**Proteins co-purifying with Flag-EZH2 from nuclear extracts of human ST88-14 MPNST cells**

EZH2 is the methyltransferase subunit of Polycomb repressive complex 2 (PRC2), which trimethylates histone H3 at lysine 27 to silence genes and needs the core subunits EED and SUZ12 to work. Malignant peripheral nerve sheath tumours often lose EED or SUZ12. Here Flag-tagged EZH2 was pulled down with anti-Flag beads from nuclear extracts of the ST88-14 MPNST line and compared with identical pull-downs from untagged parental cells, to see which partners EZH2 keeps in this setting.

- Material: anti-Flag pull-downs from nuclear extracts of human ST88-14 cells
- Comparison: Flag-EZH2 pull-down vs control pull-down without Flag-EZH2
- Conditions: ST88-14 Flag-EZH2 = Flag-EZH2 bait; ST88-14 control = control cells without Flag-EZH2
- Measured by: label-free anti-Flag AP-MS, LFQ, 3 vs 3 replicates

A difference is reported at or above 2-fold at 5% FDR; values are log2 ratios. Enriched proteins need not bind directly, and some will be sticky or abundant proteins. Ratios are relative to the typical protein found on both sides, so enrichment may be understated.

Of 542 proteins compared, 16 were enriched.

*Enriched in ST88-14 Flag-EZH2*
- EZH2, Histone-lysine N-methyltransferase EZH2  +9.6, 3/3 agree, q=0.003
- PLEC, Plectin  +2.3, 3/3 agree, q=0.02
- FAM133B/FAM133A, Protein FAM133B  +1.7, 3/3 agree, q=0.003
- VIM, Vimentin  +1.2, 3/3 agree, q=0.03
- PABPC1, Polyadenylate-binding protein 1  +1.0, 3/3 agree, q=0.02

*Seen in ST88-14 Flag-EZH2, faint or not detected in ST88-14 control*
- EED, Polycomb protein EED  3/3 replicates
- ZBTB17, Zinc finger and BTB domain-containing protein 17  3/3 replicates
- BRIX1, Ribosome biogenesis protein BRX1 homolog  3/3 replicates
- RPL36AL/RPL36A, Ribosomal protein eL42-like  3/3 replicates
- PELP1, Proline-, glutamic acid- and leucine-rich protein 1  3/3 replicates
- WDR18, WD repeat-containing protein 18  3/3 replicates
- PPP1CA, Serine/threonine-protein phosphatase PP1-alpha catalytic subunit  3/3 replicates
- SMARCC1, SWI/SNF complex subunit SMARCC1  3/3 replicates
- HNRNPDL, Heterogeneous nuclear ribonucleoprotein D-like  3/3 replicates
- DMAP1, DNA methyltransferase 1-associated protein 1  3/3 replicates
- CDC73, Parafibromin  3/3 replicates

EED co-purifies with the tagged EZH2, but SUZ12 and the histone chaperones RBBP4 and RBBP7 are not among the enriched proteins, unlike in a complete PRC2. Several other hits, including vimentin, plectin and PABPC1, are abundant proteins that often bind beads nonspecifically, so enrichment alone does not make them genuine partners.